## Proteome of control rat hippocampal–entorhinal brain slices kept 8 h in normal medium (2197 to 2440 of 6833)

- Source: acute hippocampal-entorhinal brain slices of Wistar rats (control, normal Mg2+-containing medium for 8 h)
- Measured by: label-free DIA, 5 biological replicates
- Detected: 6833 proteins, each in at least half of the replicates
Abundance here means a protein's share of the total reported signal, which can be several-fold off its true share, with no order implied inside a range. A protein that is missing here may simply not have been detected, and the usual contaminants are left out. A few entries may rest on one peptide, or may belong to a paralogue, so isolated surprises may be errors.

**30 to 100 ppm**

| Gene name | Protein name |
| --- | --- |
| A0A0G2K9V1 | NADH dehydrogenase [ubiquinone] 1 alpha subcomplex subunit 1 |
| A0A8I5Y9G0 | Clathrin interactor 1 |
| A0A8I5ZZ44 | Inorganic diphosphatase |
| A0A8I5ZZN6 | E3 ubiquitin-protein ligase |
| A0A8I6A1T4 | Eukaryotic translation initiation factor 4, gamma 2 |
| A0A8I6A5U2 | DnaJ heat shock protein family (Hsp40) member B2 |
| A0A8I6A8Y6 | Splicing factor 3b, subunit 2 |
| A0A8I6AVM8 | Endoplasmic reticulum junction formation protein lunapark |
| A0A8I6GF94 | ADP-ribosylation factor-like protein 6 |
| Abcb7 | Iron-sulfur clusters transporter ABCB7, mitochondrial |
| Adcy5 | Adenylate cyclase type 5 |
| Adissp | Adipose-secreted signaling protein |
| Ahnak2 | Neuroblast differentiation-associated protein AHNAK |
| Aimp2 | Aminoacyl tRNA synthase complex-interacting multifunctional protein 2 |
| Alad | Delta-aminolevulinic acid dehydratase |
| Ankfy1 | Ankyrin repeat and FYVE domain-containing 1 |
| Anln | Anillin, actin-binding protein |
| Apc | Adenomatous polyposis coli protein |
| Arfgef3 | ARFGEF family member 3 |
| Arhgap32 | Rho GTPase-activating protein 32 |
| Arl15 | ADP-ribosylation factor-like GTPase 15 |
| Arl6ip1 | ADP-ribosylation factor-like 6 interacting protein 1 |
| Asmtl | Acetylserotonin O-methyltransferase-like |
| Asns | Asparagine synthetase [glutamine-hydrolyzing] |
| Aspa | Aspartoacylase |
| Astn1 | Astrotactin 1 |
| Atat1 | Alpha-tubulin N-acetyltransferase 1 |
| B2RZB6 | U6 snRNA-associated Sm-like protein LSm8 |
| Bbs2 | BBSome complex member BBS2 |
| Bcas3 | BCAS3, microtubule-associated cell migration factor |
| Braf | Non-specific serine/threonine protein kinase |
| Brsk2 | Serine/threonine-protein kinase BRSK2 |
| Btbd8 | BTB/POZ domain-containing protein 8 |
| Bzw1 | eIF5-mimic protein 2 |
| Cacng3 | Voltage-dependent calcium channel gamma-3 subunit |
| Camkk1 | Calcium/calmodulin-dependent protein kinase kinase 1 |
| Camkk2 | Calcium/calmodulin-dependent protein kinase kinase 2 |
| Cars1 | Cysteine--tRNA ligase |
| Cenpv | Centromere protein V |
| Ces2j | Carboxylic ester hydrolase |
| Chmp3 | Charged multivesicular body protein 3 |
| Cntfr | Ciliary neurotrophic factor receptor subunit alpha |
| Coa3 | Cytochrome c oxidase assembly factor 3 |
| Coro7 | Coronin-7 |
| Cst3 | Cystatin-C |
| Cul5 | Cullin-5 |
| Cyth2 | Cytohesin-2 |
| D3ZLU0 | C2 calcium-dependent domain-containing 4C |
| D3ZZM9 | Centriole, cilia and spindle-associated protein |
| Dhcr7 | 7-dehydrocholesterol reductase |
| Dhx30 | ATP-dependent RNA helicase DHX30 |
| Dip2c | Disco-interacting protein 2 homolog C |
| Dlgap3 | Disks large-associated protein 3 |
| Dnaja4 | DnaJ (Hsp40) homolog, subfamily A, member 4 |
| Dnajb1 | DnaJ (Hsp40) homolog, subfamily B, member 1 (Predicted), isoform CRA_a |
| Dnajb11 | DnaJ homolog subfamily B member 11 |
| Drg2 | Developmentally-regulated GTP-binding protein 2 |
| Echdc1 | Ethylmalonyl-CoA decarboxylase |
| Eftud2 | 116 kDa U5 small nuclear ribonucleoprotein component |
| Ehd4 | EH-domain-containing 4 |
| Eif3e | Eukaryotic translation initiation factor 3 subunit E |
| Eif3g | Eukaryotic translation initiation factor 3 subunit G |
| Eif3j | Eukaryotic translation initiation factor 3 subunit J |
| Elp1 | Elongator complex protein 1 |
| Emc2 | ER membrane protein complex subunit 2 |
| Emc6 | ER membrane protein complex subunit 6 |
| Emc7 | ER membrane protein complex subunit 7 |
| ENSRNOG00000063783 | Heterogeneous nuclear ribonucleoprotein A3 |
| Ermp1 | Endoplasmic reticulum metallopeptidase 1 |
| Ero1a | ERO1-like protein alpha |
| Exoc3 | Exocyst complex component 3 |
| Exoc5 | Exocyst complex component 5 |
| F1M0J7 | Prickle planar cell polarity protein 2 |
| Fam107b | Protein FAM107B |
| Fam114a1 | Family with sequence similarity 114, member A1 |
| Fam210a | Protein FAM210A |
| Fam8a1 | Family with sequence similarity 8, member A1 |
| Fcho1 | FCH and mu domain-containing endocytic adaptor 1 |
| Fech | Ferrochelatase |
| Fmr1 | Fragile X messenger ribonucleoprotein 1 |
| Fundc2 | FUN14 domain-containing 2 |
| Fxr2 | Fxr2 protein |
| G6pc3 | Glucose-6-phosphatase 3 |
| Gde1 | Glycerophosphodiester phosphodiesterase 1 |
| Gfm1 | Elongation factor G, mitochondrial |
| Gk | Glycerol kinase |
| Glb1 | Beta-galactosidase |
| Gna14 | G protein subunit alpha 14 |
| Gpc4 | Glypican 4 |
| Gpr37 | Prosaposin receptor GPR37 |
| Gpt | Alanine aminotransferase 1 |
| Grm7 | Metabotropic glutamate receptor 7 |
| Gucy1b1 | Guanylate cyclase soluble subunit beta-1 |
| Hba-a2 | Globin c2 |
| Hcn4 | Potassium/sodium hyperpolarization-activated cyclic nucleotide-gated channel 4 |
| Hdgfl3 | Hepatoma-derived growth factor-related protein 3 |
| Hm13 | Histocompatibility 13 (Predicted), isoform CRA_b |
| Hmox2 | Heme oxygenase 2 |
| Hspa2 | Heat shock-related 70 kDa protein 2 |
| Inpp5a | Inositol polyphosphate-5-phosphatase A |
| Itgb1 | Integrin beta-1 |
| Itpr1 | Inositol 1,4,5-trisphosphate-gated calcium channel ITPR1 |
| Jam3 | Junctional adhesion molecule C |
| Kcnj10 | ATP-sensitive inward rectifier potassium channel 10 |
| Klc4 | Kinesin light chain 4 |
| Kpna6 | Importin subunit alpha |
| Kyat1 | Kynurenine--oxoglutarate transaminase 1 |
| Lmnb2 | Lamin B2 |
| Lrrc8a | Volume-regulated anion channel subunit LRRC8A |
| Lrrtm1 | Leucine-rich repeat transmembrane neuronal protein 1 |
| Lysmd1 | LysM and putative peptidoglycan-binding domain-containing protein 1 |
| M6pr | Cation-dependent mannose-6-phosphate receptor |
| Macroh2a2 | Core histone macro-H2A |
| Manf | Mesencephalic astrocyte-derived neurotrophic factor |
| Mapk10 | Mitogen-activated protein kinase 10 |
| Mapk8ip3 | C-Jun-amino-terminal kinase-interacting protein 3 |
| Mccc2 | Methylcrotonoyl-CoA carboxylase beta chain, mitochondrial |
| Me2 | Malic enzyme |
| Mecp2 | Methyl-CpG-binding protein 2 |
| Mff | Mitochondrial fission factor |
| Micos10 | MICOS complex subunit Mic10 |
| Micu3 | Calcium uptake protein 3, mitochondrial |
| Mlip | Muscular LMNA-interacting protein |
| Mri1 | Methylthioribose-1-phosphate isomerase |
| Mrpl12 | Mitochondrial ribosomal protein L12 |
| Msi1 | RNA-binding protein Musashi homolog 1 |
| Mydgf | Myeloid-derived growth factor |
| Mylk | Myosin light chain kinase, smooth muscle |
| Myo6 | Unconventional myosin-VI |
| Nadk2 | NAD kinase 2, mitochondrial |
| Nampt | Nicotinamide phosphoribosyltransferase |
| Ndufaf4 | NADH dehydrogenase [ubiquinone] 1 alpha subcomplex assembly factor 4 |
| Nectin1 | Nectin cell adhesion molecule 1 |
| Nedd4l | HECT-type E3 ubiquitin transferase |
| Nipsnap3b | Nipsnap homolog 3A (C. elegans) |
| Nit2 | Omega-amidase NIT2 |
| Nolc1 | Nucleolar and coiled-body phosphoprotein 1 |
| Nploc4 | Nuclear protein localization protein 4 homolog |
| Nrbp2 | Nuclear receptor-binding protein 2 |
| Nrn1 | Neuritin |
| Nsdhl | Sterol-4-alpha-carboxylate 3-dehydrogenase, decarboxylating |
| Ntrk3 | NT-3 growth factor receptor |
| Ostf1 | Osteoclast-stimulating factor 1 |
| P97618 | Inositol monophosphate |
| Pabpn1 | Poly(A)-binding protein, nuclear 1 |
| Paip1 | Poly(A)-binding protein-interacting protein 1 |
| Pcsk1n | ProSAAS |
| Pdp1 | [Pyruvate dehydrogenase [acetyl-transferring]]-phosphatase 1, mitochondrial |
| Pdpr | Pyruvate dehydrogenase phosphatase regulatory subunit |
| Pef1 | Peflin |
| Pelo | Protein pelota homolog |
| Pgm3 | Phosphoacetylglucosamine mutase |
| Plppr2 | Phospholipid phosphatase-related protein type 2 |
| Ppif | Peptidyl-prolyl cis-trans isomerase F, mitochondrial |
| Ppp1r12a | Protein phosphatase 1 regulatory subunit 12A |
| Prkaa1 | 5'-AMP-activated protein kinase catalytic subunit alpha-1 |
| Prkcd | Protein kinase C delta type |
| Prpsap1 | Phosphoribosyl pyrophosphate synthase-associated protein 1 |
| Psip1 | PC4 and SFRS1-interacting protein |
| Psmd5 | 26S proteasome non-ATPase regulatory subunit 5 |
| Psmf1 | Proteasome inhibitor PI31 subunit |
| Psph | Phosphoserine phosphatase |
| Ptbp1 | Polypyrimidine tract-binding protein 1 |
| Ptdss1 | Phosphatidylserine synthase 1 |
| Pten | Phosphatidylinositol 3,4,5-trisphosphate 3-phosphatase and dual-specificity protein phosphatase PTEN |
| Pum1 | Pumilio RNA-binding family member 1 |
| Purg | Purine-rich element binding protein G |
| Pxn | Paxillin |
| Pycr3 | Pyrroline-5-carboxylate reductase 3 |
| Q5VLR5 |  |
| Q642A9 | Vacuolar protein sorting-associated protein 16 homolog |
| Qars1 | Glutamine--tRNA ligase |
| Rab12 | Ras-related protein Rab-12 |
| Rab15 | Ras-related protein Rab-15 |
| Rab23 | RAB23, member RAS oncogene family |
| Rab31 | Ras-related protein Rab-31 |
| Rab4a | Ras-related protein Rab-4A |
| Rab8a | Ras-related protein Rab-8A |
| Rabgap1 | G protein-coupled receptor 21 (Predicted), isoform CRA_a |
| Rac3 | Rac family small GTPase 3 |
| Ranbp2 | RAN-binding protein 2 |
| Ranbp6 | RAN-binding protein 6 |
| Rasgrf1 | Ras-specific guanine nucleotide-releasing factor 1 |
| Rasgrf2 | Ras-specific guanine nucleotide-releasing factor 2 |
| Rbfox2 | RNA binding protein fox-1 homolog 2 |
| Rcbtb1 | RCC1 and BTB domain-containing protein 1 |
| Renbp | N-acylglucosamine 2-epimerase |
| Rhot2 | Mitochondrial Rho GTPase 2 |
| Rnf25 | Ring finger protein 25 |
| Rptor | Regulatory-associated protein of MTOR, complex 1 |
| Rufy2 | RUN and FYVE domain-containing 2 |
| Safb | Scaffold attachment factor B1 |
| Sarnp | SAP domain-containing ribonucleoprotein |
| Scamp4 | Secretory carrier-associated membrane protein 4 |
| Sdr39u1 | Short chain dehydrogenase/reductase family 39U, member 1 |
| Sdsl | Serine dehydratase-like |
| Selenoi | Selenoprotein I |
| Sf3b3 | Splicing factor 3b, subunit 3 |
| Sgsm1 | Small G protein-signaling modulator 1 |
| Shroom2 | Protein Shroom2 |
| Slc25a24 | Mitochondrial adenyl nucleotide antiporter SLC25A24 |
| Slc25a51 | Mitochondrial nicotinamide adenine dinucleotide transporter SLC25A51 |
| Slc7a8 | Large neutral amino acids transporter small subunit 2 |
| Snap29 | Synaptosomal-associated protein 29 |
| Snx5 | Sorting nexin-5 |
| Sptbn4 | Spectrin beta chain |
| Srgap1 | SLIT-ROBO Rho GTPase-activating protein 1 |
| Stk24 | Serine/threonine-protein kinase 24 |
| Stk32c | Serine/threonine kinase 32C |
| Stt3a | Dolichyl-diphosphooligosaccharide--protein glycotransferase |
| Stx6 | Syntaxin-6 |
| Synj2bp | Synaptojanin-2-binding protein |
| Syt17 | Synaptotagmin-17 |
| Tab2 | TGF-beta-activated kinase 1 and MAP3K7-binding protein 2 |
| Tagln2 | Transgelin-2 |
| Tceal6 | Transcription elongation factor A-like 3 |
| Tecpr1 | Tectonin beta-propeller repeat-containing protein 1 |
| Tecpr2 | Tectonin beta-propeller repeat-containing 2 |
| Thtpa | Thiamine-triphosphatase |
| Timm22 | Mitochondrial import inner membrane translocase subunit Tim22 |
| Tmco1 | Calcium load-activated calcium channel |
| Tmed7 | Transmembrane emp24 domain-containing protein 7 |
| Tmem205 | Transmembrane protein 205 |
| Tmem245 | Transmembrane protein 245 |
| Tnpo2 | Transportin 2 |
| Tpd52l1 | TPD52-like 1 |
| Trappc10 | Trafficking protein particle complex subunit 10 |
| Trim28 | Transcription intermediary factor 1-beta |
| Tuba1c | Tubulin alpha-1C chain |
| U2af1l4 | Splicing factor U2AF 26 kDa subunit |
| Uba6 | E1 ubiquitin-activating enzyme |
| Ube2d2b | Ubiquitin-conjugating enzyme E2 D2B |
| Ubr4 | E3 ubiquitin-protein ligase UBR4 |
| Ufd1 | Ubiquitin recognition factor in ER-associated degradation protein 1 |
| Ugt8 | 2-hydroxyacylsphingosine 1-beta-galactosyltransferase |
| Usp46 | Ubiquitin carboxyl-terminal hydrolase 46 |
| Vamp7 | Vesicle-associated membrane protein 7 |
| Vgf | Neurosecretory protein VGF |
| Vps4a | Vacuolar protein sorting-associated protein 4A |
| Wasf3 | Wiskott-Aldrich syndrome protein family member |
| Wdr44 | WD repeat-containing protein 44 |
| Wdr59 | WD repeat domain 59 |
| Zc2hc1a | Zinc finger, C2HC-type-containing 1A |
| Zwint | Outer kinetochore KNL1 complex subunit ZWINT |